REPTOR (Protein CREBRF homolog) in Drosophila melanogaster

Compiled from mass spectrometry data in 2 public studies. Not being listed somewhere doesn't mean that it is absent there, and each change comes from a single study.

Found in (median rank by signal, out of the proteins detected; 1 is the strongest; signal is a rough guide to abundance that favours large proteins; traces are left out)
  prepupa	#4400 of 6900 (1 study)

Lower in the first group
  dissected guts of adult male Drosophila melanogaster | P. entomophila infection (16 h) vs uninfected | 2.2× (n=5)
  dissected guts of adult female Drosophila melanogaster | P. entomophila infection (16 h) vs uninfected | 1.7× (n=5)